== LBR (LBR protein), Bos taurus [A6QQV8] ==

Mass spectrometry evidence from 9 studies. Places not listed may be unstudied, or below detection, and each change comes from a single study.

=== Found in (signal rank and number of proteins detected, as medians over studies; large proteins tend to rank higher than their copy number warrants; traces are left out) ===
* milk somatic cells: rank 290 of 1500 (1 study)
* myoblasts: rank 780 of 4800 (1 study)
* testis: rank 1300 of 4400 (1 study)
* MDBK cells (Bos taurus with Caprine alphaherpesvirus 1): rank 1600 of 3100 (1 study)
* MDBK cells: rank 1600 of 3100 (1 study)
* arcuate nucleus: rank 2200 of 4300 (1 study)
* anterior pituitary: rank 2100 of 3800 (1 study)
* rumen epithelium: rank 2100 of 3000 (1 study)
* granulosa cells: rank 2800 of 4100 (1 study)
* kidney: rank 3200 of 5200 (1 study)

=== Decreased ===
* primary bovine myoblast lines derived from skeletal muscle and expanded in culture; conventional differentiation medium vs undifferentiated myoblasts in myoblast medium: 2.1-fold (n=2)